Mus musculus Expressed sequence C85627 (Fbxw18)

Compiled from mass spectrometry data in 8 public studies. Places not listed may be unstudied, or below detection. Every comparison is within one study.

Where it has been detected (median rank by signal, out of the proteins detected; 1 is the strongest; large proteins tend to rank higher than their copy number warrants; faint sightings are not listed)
* oocytes and preimplantation embryos [#77 of 2600 (1 study)]
* oocytes [#83 of 1500 (3 studies, 77 to 190)]
* MII oocytes [#110 of 1800 (2 studies, 56 to 160)]
* full-grown oocytes [#340 of 4200 (1 study)]
* mini-oocytes [#3200 of 6000 (1 study)]

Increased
* postnatal day 5 vs day 2 [oocytes isolated from mouse ovaries]: 27x (n=6)
* postnatal day 10 vs day 5 [oocytes isolated from mouse ovaries]: 3.1x (n=6)
* postnatal day 15 vs day 10 [oocytes isolated from mouse ovaries]: 2.5x (n=6)

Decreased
* 4F mini-oocytes (day 21) vs in vivo fully grown oocytes [oocyte-like cells (mini-oocytes) induced in culture from mouse embryonic stem cells vs fully grown oocytes collected from ovaries of mice]: 31x (n=3)
* 8F mini-oocytes (day 21) vs in vivo fully grown oocytes [oocyte-like cells (mini-oocytes) induced in culture from mouse embryonic stem cells vs fully grown oocytes collected from ovaries of mice]: 27x (n=3)